## RHTO_03166 Ubiquitin-conjugating enzyme E2 D/E in Rhodotorula toruloides

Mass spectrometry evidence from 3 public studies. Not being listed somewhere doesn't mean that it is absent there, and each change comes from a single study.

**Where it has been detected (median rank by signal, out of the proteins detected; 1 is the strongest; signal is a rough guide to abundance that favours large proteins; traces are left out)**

cultured cells; #350 of 2600 (2 studies, 350 to 360)

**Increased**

Rhodotorula toruloides CBS 14 cells grown in batch bioreactor cultures under nitrogen limitation | xylose vs glucose as sole carbon source | 7.5-fold (n=3)
Rhodotorula toruloides cells grown on xylose in batch bioreactors | 168 h late stationary phase vs 48 h exponential phase | 1.6-fold (n=3)